**C4B63_86g56 – Putative glyceraldehyde-3-phosphate dehydrogenase, Trypanosoma cruzi**

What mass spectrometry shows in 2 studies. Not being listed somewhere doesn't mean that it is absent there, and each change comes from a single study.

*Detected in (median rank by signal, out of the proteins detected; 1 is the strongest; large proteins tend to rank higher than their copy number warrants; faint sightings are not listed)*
• cultured cells  no. 450 of 3200 (1 study)
• cultured cells (Trypanosoma cruzi with Rattus norvegicus)  no. 860 of 3100 (1 study)
• trypomastigotes  no. 930 of 2300 (1 study)

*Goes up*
• metacyclic trypomastigotes vs epimastigotes [Trypanosoma cruzi Sylvio X10 metacyclic trypomastigotes purified from culture vs Trypanosoma cruzi Sylvio X10 epimastigotes from axenic culture]: 8.9x (n=4)
• amastigotes vs epimastigotes [Trypanosoma cruzi Sylvio X10 amastigotes purified from infected H9-C2 cardiomyocyte cultures vs Trypanosoma cruzi Sylvio X10 epimastigotes from axenic culture]: 4.3x (n=4)
• cell-derived trypomastigotes vs epimastigotes [Trypanosoma cruzi Sylvio X10 cell culture-derived trypomastigotes from infected H9-C2 cardiomyocyte cultures vs Trypanosoma cruzi Sylvio X10 epimastigotes from axenic culture]: 7.2x (n=4)